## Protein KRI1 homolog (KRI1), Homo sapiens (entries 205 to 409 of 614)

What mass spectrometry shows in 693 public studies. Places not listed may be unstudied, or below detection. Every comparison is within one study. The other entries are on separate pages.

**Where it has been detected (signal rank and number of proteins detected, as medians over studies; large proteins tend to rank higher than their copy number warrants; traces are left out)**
* LNCaP cells  #2700 of 6100 (6 studies, 1800 to 3200)
* Expi293F cells  #2000 of 3400 (1 study)
* BLM cells  #3000 of 7700 (1 study)
* U2OS cells  #2800 of 6600 (13 studies, middle half 2300 to 3200)
* LUHMES cells  #2400 of 4700 (2 studies, 1800 to 3000)
* MM.1S cells  #2900 of 6800 (5 studies, 2000 to 3600)
* HaCaT cells (Homo sapiens with Human alphaherpesvirus 1)  #2600 of 5800 (1 study)
* peripheral blood leukemia cells  #2600 of 5600 (3 studies, 2400 to 2700)
* chronic lymphocytic leukemia cells  #2200 of 4000 (2 studies, 2000 to 2500)
* MCF-7 cells  #2800 of 6400 (18 studies, middle half 2000 to 3200)
* NCI-H292 cells  #2700 of 6000 (1 study)
* breast tumor  #2400 of 4600 (3 studies, 2200 to 3100)
* ES-2 cells  #2500 of 4800 (1 study)
* fibroblasts (Homo sapiens with Human betaherpesvirus 5)  #2900 of 6900 (1 study)
* BT-549 cells  #3000 of 7000 (3 studies, 2500 to 4500)
* LM3 cells  #2600 of 5300 (1 study)
* SU.86.86 cells  #3200 of 7900 (1 study)
* OKF6/TERT1 cells  #2300 of 4100 (1 study)
* KARPAS-45 cells  #2100 of 3400 (1 study)
* Caco-2 cells  #3100 of 7400 (1 study)
* NCI-H660 cells  #3500 of 9500 (1 study)
* PSN1 cells  #3400 of 8900 (1 study)
* K562 cells  #3000 of 6900 (16 studies, middle half 2500 to 3400)
* regulatory T cells  #2000 of 3100 (1 study)
* LS180 cells  #3800 of 11000 (1 study)
* stem cell-derived cerebral organoids  #2700 of 5600 (1 study)
* mammary xenograft tumor (Homo sapiens with Mus musculus)  #3200 of 8100 (1 study)
* U1 cells (Homo sapiens with Human immunodeficiency virus 1)  #2900 of 6400 (1 study)
* ovarian clear cell carcinoma cells  #2800 of 6100 (1 study)
* NIH:OVCAR-3 cells  #2500 of 4900 (1 study)
* SW480 and SW620 cells  #2200 of 3700 (1 study)
* LS174T cells  #2500 of 4700 (2 studies, 2200 to 2800)
* RPMI-8226 cells  #2900 of 6200 (2 studies, 1600 to 4100)
* pluripotent stem cells  #2700 of 5600 (1 study)
* hTERT RPE-1 cells  #3200 of 7800 (2 studies, 2900 to 3500)
* CD4+CCR6+ T cells  #2600 of 5000 (1 study)
* MNT-1 cells  #2800 of 5800 (2 studies, 1900 to 3700)
* SW48 cells  #2100 of 3400 (1 study)
* RH36 cells  #2400 of 4300 (1 study)
* A1847 cells  #2400 of 4400 (1 study)
* SK-N-BE(2)-C cells  #2500 of 4700 (1 study)
* AML blasts  #2600 of 5000 (1 study)
* osteoblasts  #3100 of 7100 (1 study)
* HSC-6 cells  #2100 of 3200 (1 study)
* HT-29 cells  #3400 of 8300 (4 studies, 2900 to 5500)
* HSMM-C3 cells  #2400 of 4100 (1 study)
* RD cells  #3300 of 7700 (2 studies, 2500 to 4100)
* ERα-CALUX cells  #2600 of 4700 (1 study)
* Huh7 cells  #3200 of 7400 (9 studies, middle half 2400 to 3300)
* MCF7-TR cells  #2100 of 3100 (1 study)
* HFFF-TERT fibroblasts (Homo sapiens with human cytomegalovirus)  #2900 of 5800 (1 study)
* NBL-S cells  #2400 of 3900 (1 study)
* DKFZ-BT40 cells  #2800 of 5600 (1 study)
* BE(2)-C cells  #3300 of 7400 (1 study)
* A549 cells (Homo sapiens with Influenza A virus)  #3500 of 8600 (3 studies, 2500 to 3800)
* SKOV3-IP1 cells  #3000 of 6300 (1 study)
* THP-1 cells (Homo sapiens with Semliki Forest virus)  #2700 of 4900 (1 study)
* Calu-3 cells (Homo sapiens with Severe acute respiratory syndrome coronavirus 2)  #3300 of 7400 (3 studies, 2900 to 4200)
* SIG-M5 cells  #2900 of 5800 (1 study)
* pancreatic cancer cells  #3000 of 6300 (3 studies, 2100 to 3300)
* TEX cells  #3100 of 6800 (1 study)
* MCF7 and T47D cells  #3300 of 7400 (1 study)
* SK-MEL-239 cells  #2600 of 4700 (1 study)
* CaOV3 cells  #2700 of 5000 (1 study)
* MCF10A cells  #3300 of 7200 (5 studies, 2000 to 4600)
* SCC-25 cells  #2200 of 3300 (1 study)
* OV81.2 cells  #3300 of 7200 (1 study)
* 22Rv1 cells  #2900 of 5600 (6 studies, 1400 to 4000)
* A549 cells  #3100 of 6600 (16 studies, middle half 2600 to 3800)
* HFFF2 cells  #3200 of 6700 (1 study)
* SW480 cells  #3300 of 7400 (6 studies, 2200 to 4800)
* NCI-H838 cells  #2200 of 3100 (1 study)
* NT2-D1 cells  #2700 of 4800 (1 study)
* fibroblasts (Homo sapiens with human cytomegalovirus)  #3200 of 6600 (1 study)
* cervical squamous cell carcinoma cells  #3100 of 6300 (1 study)
* breast  #3000 of 5900 (1 study)
* patient-derived tumoroids  #3200 of 6600 (1 study)
* DLD-1 cells  #2700 of 4600 (7 studies, 1200 to 3800)
* MDA-MB-231-LM2 cells  #3000 of 5600 (1 study)
* induced pluripotent stem cells  #3500 of 7800 (11 studies, middle half 3200 to 4000)
* HaCaT cells  #3500 of 7700 (2 studies, 2700 to 4200)
* Calu-3 cells  #3400 of 7400 (2 studies, 2700 to 4200)
* SK-OV-3 cells  #2600 of 4400 (2 studies, 2300 to 3000)
* MAST109 cells  #3700 of 8700 (1 study)
* induced regulatory T cells  #2400 of 3500 (1 study)
* Ramos cells  #2700 of 4500 (3 studies, 2300 to 3500)
* KURAMOCHI cells  #2900 of 5100 (1 study)
* luminal progenitor cells  #3100 of 5800 (1 study)
* skin tumor  #3300 of 6500 (1 study)
* HepAD38 cells  #2700 of 4400 (1 study)
* iPSC-derived macrophages  #3900 of 9100 (1 study)
* Burkitt lymphoma tumor  #2900 of 4900 (1 study)
* SW1463 cells  #3800 of 8600 (1 study)
* Caco-2 cells (Homo sapiens with Severe acute respiratory syndrome coronavirus 2)  #3000 of 5200 (3 studies, 1800 to 3400)
* MRC-5 cells  #2500 of 3500 (1 study)
* OCI-AML3 cells  #3000 of 5100 (2 studies, 2600 to 3300)
* GSC456 glioblastoma stem cells  #3500 of 7000 (1 study)
* SUM159PT cells  #3300 of 6400 (2 studies, 2900 to 3800)
* Mast97 cells  #3900 of 8700 (1 study)
* SH-SY5Y cells  #3700 of 8000 (10 studies, middle half 2600 to 4000)
* skin organoid epidermis  #3500 of 7100 (1 study)
* GAMG cells  #3400 of 6600 (1 study)
* patient-derived glioblastoma cells  #2700 of 4100 (1 study)
* SW620 cells  #3500 of 6800 (3 studies, 3100 to 4400)
* colorectal cancer organoids  #3400 of 6300 (2 studies, 3300 to 3400)
* ovarian tumor  #3600 of 7300 (3 studies, 570 to 5200)
* dermal microvascular endothelial cells  #3500 of 6700 (2 studies, 2600 to 4300)
* C-28/I2 cells  #2600 of 3800 (1 study)
* HepG2 cells  #3600 of 7200 (13 studies, middle half 3200 to 4300)
* neural progenitor cells  #3700 of 7300 (3 studies, 3300 to 4000)
* Panc 10.05 cells  #3200 of 5500 (1 study)
* pelvis bone marrow  #3200 of 5500 (1 study)
* iPSC-derived astrocytes  #3600 of 6900 (2 studies, 2900 to 4300)
* D283 Med cells  #4200 of 9600 (1 study)
* Ewing sarcoma cells  #3700 of 7300 (1 study)
* A549 cells (Homo sapiens with Influenza B virus)  #3200 of 5300 (1 study)
* hESC-derived organoids  #3700 of 7200 (1 study)
* low-grade serous ovarian carcinoma cell lines  #3200 of 5500 (1 study)
* BT40 cells  #3000 of 4600 (1 study)
* tonsil  #3100 of 5000 (1 study)
* Hep3B2.1-7 cells  #3600 of 6600 (1 study)
* HBEC3-KT cells  #3000 of 4600 (1 study)
* lung  #4100 of 8800 (3 studies, 3300 to 4300)
* SNU-423 cells  #3600 of 6600 (1 study)
* AC16 cells (Homo sapiens with Severe acute respiratory syndrome coronavirus 2)  #2900 of 4400 (1 study)
* esophagus  #3400 of 6000 (1 study)
* pancreatic neuroendocrine neoplasm  #3700 of 7000 (1 study)
* iPSC-derived cardioids  #3000 of 4600 (1 study)
* MUTZ-3 cells  #2900 of 4200 (1 study)
* KM12SM cells  #3700 of 6700 (1 study)
* cholangiocytes  #3900 of 7500 (1 study)
* OVCAR-3 cells  #4200 of 8700 (2 studies, 3100 to 5300)
* HLE-B3 cells  #3100 of 4600 (1 study)
* stem cell-derived islets  #3100 of 4700 (1 study)
* metastatic pancreatic ductal adenocarcinoma tumor  #3800 of 7000 (1 study)
* iPSC-derived dopaminergic neurons  #4200 of 8800 (1 study)
* KM12C cells  #3700 of 6800 (1 study)
* T47D cells  #3500 of 5900 (3 studies, 2600 to 4000)
* HEK293T cells (Homo sapiens with Severe acute respiratory syndrome coronavirus 2)  #3300 of 5200 (1 study)
* dermal fibroblasts  #3500 of 5900 (1 study)
* retinal pigment epithelium  #3800 of 7100 (1 study)
* PNT1A cells  #3300 of 5300 (1 study)
* iPSC-derived astrocytes (Homo sapiens with JC polyomavirus)  #4000 of 7600 (1 study)
* A431 cells  #4100 of 8000 (2 studies, 3800 to 4400)
* U251 cells  #3700 of 6600 (2 studies, 3200 to 4200)
* tumor  #3600 of 6200 (1 study)
* telencephalic organoids  #3500 of 5900 (1 study)
* DKFZ-BT66 cells  #3500 of 5700 (1 study)
* HCT-15 cells  #3500 of 5900 (2 studies, 3200 to 3800)
* choroid plexus organoids  #3700 of 6300 (1 study)
* DU145 cells  #3600 of 6200 (2 studies, 3600 to 3700)
* BJ-5ta cells  #3700 of 6400 (1 study)
* organotypic epidermis  #3800 of 6700 (1 study)
* H4 cells  #3400 of 5100 (1 study)
* leukemic stem/progenitor cells  #4200 of 7800 (1 study)
* HMy2.C1R cells  #4200 of 7700 (1 study)
* glioma stem cells  #4400 of 8500 (2 studies, 4000 to 4800)
* OECM-1 cells  #3900 of 6700 (1 study)
* kidney tubular epithelial cells  #4600 of 9200 (1 study)
* foreskin fibroblasts  #4100 of 7200 (1 study)
* kidney  #3900 of 6400 (1 study)
* BT-474 cells  #3700 of 5800 (4 studies, 2200 to 4100)
* NCI-H23 cells  #3800 of 6100 (2 studies, 2300 to 5200)
* EBC-1 cells  #4100 of 7100 (1 study)
* liver sinusoidal endothelial cells  #4000 of 6800 (1 study)
* H441 cells  #4300 of 7600 (3 studies, 1600 to 4400)
* LS1034 cells  #4400 of 7900 (1 study)
* hepatic stellate cells  #4000 of 6400 (1 study)
* Flp-In T-REx 293 cells  #4500 of 8300 (1 study)
* HFF-1 cells (Homo sapiens with Human betaherpesvirus 5)  #3500 of 5100 (1 study)
* OE33 cells  #3700 of 5500 (1 study)
* A-498 cells  #4300 of 7400 (1 study)
* COR-L24 cells  #4700 of 8500 (1 study)
* pancreas  #4000 of 6200 (1 study)
* head and neck squamous cell carcinoma tumor  #4900 of 9200 (1 study)
* A673 cells  #4000 of 5900 (2 studies, 3600 to 4400)
* lung endothelial cells  #4800 of 8500 (1 study)
* granulosa cells  #3900 of 5700 (1 study)
* midbrain organoids  #4100 of 6300 (1 study)
* liver  #4100 of 6300 (2 studies, 3200 to 5100)
* kidney endothelial cells  #4800 of 8500 (1 study)
* brain endothelial cells  #4900 of 8500 (1 study)
* umbilical vein endothelial cells  #4200 of 6500 (1 study)
* JHOC-5 cells  #4400 of 6900 (2 studies, 3100 to 5600)
* medulloblastoma  #4600 of 7700 (2 studies, 4200 to 5100)
* double-positive cells  #4000 of 5800 (1 study)
* iPSC-derived cardiac cells  #4400 of 6800 (1 study)
* cerebral organoids  #4400 of 6800 (2 studies, 3900 to 4900)
* colon organoids  #4600 of 7500 (1 study)
* colorectal tumor  #5400 of 10000 (1 study)
* aortic endothelial cells  #5000 of 8600 (1 study)
* iPSC-derived endothelial cells  #4500 of 6700 (1 study)
* iPSC-derived microglia  #4400 of 6500 (1 study)
* mesangial cells  #4500 of 6800 (1 study)
* iPSC-derived midbrain progenitor cells  #4500 of 6700 (1 study)
* lentoid bodies  #5200 of 8700 (1 study)
* HUVEC  #5200 of 8500 (3 studies, 4200 to 5400)
* liver endothelial cells  #5200 of 8400 (1 study)
* medulloblastoma tumor  #5200 of 8300 (1 study)
* iPSC-derived neural cells  #5200 of 8300 (1 study)
* endothelial colony forming cells  #5300 of 8300 (1 study)
* iPSC-derived neuronal cells  #5300 of 7600 (1 study)
* blood outgrowth endothelial cells  #5500 of 8300 (1 study)
* cardiac endothelial cells  #5600 of 8400 (1 study)

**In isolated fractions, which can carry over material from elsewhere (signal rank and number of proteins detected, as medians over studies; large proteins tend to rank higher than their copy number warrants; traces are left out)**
* HCT116 cells, nucleoli  #110 of 970 (1 study)